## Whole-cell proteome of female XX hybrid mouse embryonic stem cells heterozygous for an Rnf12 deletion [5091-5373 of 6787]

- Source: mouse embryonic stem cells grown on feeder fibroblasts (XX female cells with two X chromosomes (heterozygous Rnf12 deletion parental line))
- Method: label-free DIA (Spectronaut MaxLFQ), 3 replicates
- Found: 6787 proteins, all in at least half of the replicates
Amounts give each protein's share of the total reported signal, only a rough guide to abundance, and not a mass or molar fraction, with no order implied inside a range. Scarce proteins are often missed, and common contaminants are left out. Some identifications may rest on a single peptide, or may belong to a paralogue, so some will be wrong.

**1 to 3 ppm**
Aebp1; Afg2b; Agpat5; Ahcyl2; Alkbh7; Ap1s1; Arap1; Arl15; Asap2; Asb6; Atf6b.
Atg101; Atg5; Atp11a; Atp11b; Atp13a3; B9d1; Bap1; Bcar1; Bcl10; Bin2; Brat1.
Brox; Ccdc117; Ccdc174; Ccnl2; Ccnyl1; Cd276; Cdk5; Cdyl2; Cenpi; Cenpu; Cep170.
Cep57; Chmp2b; Chmp4c; Coasy; Cog6; Col6a1; Commd9; Coro7; Cox16; Cyp11b2; Cyp2s1.
D030056L22Rik; Dcbld1; Dck; Ddx4; Def6; Dennd4c; Derl2; Dgat1; Dguok; Dhps; Diaph3.
Dis3l2; Dmac2; Dmac2l; Dnase2; Dnd1; Dock9; Dph1; Dpp9; Dppa3; Eapp; Ehd3.
Elf2; Epdr1; Epm2aip1; Esrp1; Etv4/Etv1; Fah; Fam118a; Fam133b; Fars2; Fbxo42; Flcn.
Gabpb2; Galt; Gatad1; Gins3; Git2; Glrx; Gm18336; Gm21761; Gm3604; Gm55359; Gng10.
Gpaa1; Gripap1; Gse1; Gtf2h5; Haus2; Hif1an; Hmbox1; Hmgn2; Hook1; Hook3; Hsdl1.
Hsf1; Ino80b; Iqcb1; Itfg1; Itgb5; Itprid2; Klf16; Lclat1; Lef1; Lgr4; Lipt2.
Lrrc8d; Lrrfip1; Lsm11; Ltbp1; Mapk8; Mapkapk3; Mapt; Mcph1; Mettl2; Mettl5; Mettl9.
Mgarp; Mgst3; Mmrn2; Mpzl2; Mrpl35; Msantd3; Mterf1b/Mterf1a; Mtmr2; Myadm; Myc; Mzt2.
Nagpa; Nbr1; Ndufaf5; Necap2; Nedd1; Nherf2; Nr2c2; Nt5dc1; Nt5dc3; Ntn1; Nudt19.
Ofd1; Ormdl1; Oxr1; Pacc1; Paip2; Pals1; Pcbd2; Pcbp4; Pcyt1a; Pdcl; Pdrg1.
Pex12; Pfn2; Phactr4; Pigu; Pip4k2a; Pip4p2; Pip5k1a; Plekhf1; Polg; Ppm1d; Ppp6r2.
Prdm14; Prr11; Prss59; Ptpn6; Ptprg; Pxn; Q5EBG8 (Uncharacterized protein C1orf50 homolog); Q80X32 (UPF0461 protein C5orf24 homolog); Q8C3W1 (Uncharacterized protein C1orf198 homolog); Q9CPS8 (Small membrane A-kinase anchor protein); Q9CWU4 (UPF0690 protein C1orf52 homolog).
Q9D7E4 (UPF0449 protein C19orf25 homolog); Rab24; Rab31; Rab34; Rab3gap1; Rad51ap1; Rad54l2; Raf1; Ralgapb; Rangrf; Rap1gds1.
Rap2a; Rbp1; Reep4; Renbp; Rhbdf2; Rmdn1; Rmnd5a; Rnf10; Rnf113a2; Rnf214; Rnf5.
Rsbn1l; Rusf1; Rxrb; S100pbp; Sap30; Sap30l; Sbf1; Scap; Secisbp2; Serpine2; Sh3bgrl.
Shcbp1; Sil1; Ska1; Slc1a4; Slc25a32; Slc35f2; Slc39a14; Slc9a6; Smad3; Smap1; Smg5.
Smg9; Smim20; Smim40; Snupn; Spag9; Spry2; Stk11ip; Stk3; Stk35; Stx16; Syap1.
Syn1; Tada2a; Taf1a; Taok2; Tbrg1; Tcf3; Ten1; Tinagl1; Tle4; Tmem120b; Tmem41a.
Tmem59; Tmem70; Tmem9; Tnfrsf10b; Tnrc6b; Tomt; Tprkb; Traf4; Trappc1; Trappc2l; Trim41.
Trim59; Tsc2; Tsen15; Tspan14; Ubac1; Ube2q1; Ubtd2; Uqcc4; Usp30; Vamp4; Vmn1r69.
Wdr45b; Wdr83; Wdr91; Wnk3; Xpo6; Xrcc4; Zbtb1; Zbtb14; Zc2hc1a; Zcchc7; Zfand6.
Zfp646; Zfp989; Zmynd11; Znf143; Znf385a; Znf451; Znf518a; Zscan21.